**CNPY2, Canopy 2 homolog (Zebrafish) in Bos taurus [Q1LZ72]**

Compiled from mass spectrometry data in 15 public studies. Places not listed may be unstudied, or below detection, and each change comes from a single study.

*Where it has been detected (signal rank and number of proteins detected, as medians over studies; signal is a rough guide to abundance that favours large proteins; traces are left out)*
* testis: rank 180 of 4400 (1 study)
* anterior pituitary: rank 750 of 3800 (1 study)
* cumulus cells: rank 590 of 2100 (1 study)
* submandibular gland: rank 750 of 3100 (1 study)
* granulosa cells: rank 960 of 4100 (1 study)
* corpus luteum: rank 700 of 1700 (1 study)
* 4-6 cell embryo: rank 830 of 1600 (1 study)
* endometrial epithelial cells: rank 960 of 1700 (1 study)
* 8-12 cell embryo: rank 950 of 1600 (1 study)
* embryo: rank 1000 of 1700 (1 study)
* rumen epithelium: rank 1400 of 3000 (1 study)
* arcuate nucleus: rank 1600 of 4300 (1 study)
* kidney: rank 2100 of 5200 (1 study)
* MDBK cells (Bos taurus with Caprine alphaherpesvirus 1): rank 2100 of 3100 (1 study)
* MDBK cells: rank 2200 of 3100 (1 study)
* myoblasts: rank 2900 of 4800 (1 study)

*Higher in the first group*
* TNFα/IL-6/sIL-6R cytokines vs untreated, in culture medium of knee articular cartilage explants from 1-2-week-old calves: 2.1× (n=3)
* estrous cycle day 8-12 vs day 5-7, in corpus luteum of German Fleckvieh dairy cows: 1.6× (n=8)

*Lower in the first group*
* pregnancy month >7 vs month 1-2, in corpus luteum of German Fleckvieh dairy cows: 1.7× (n=8)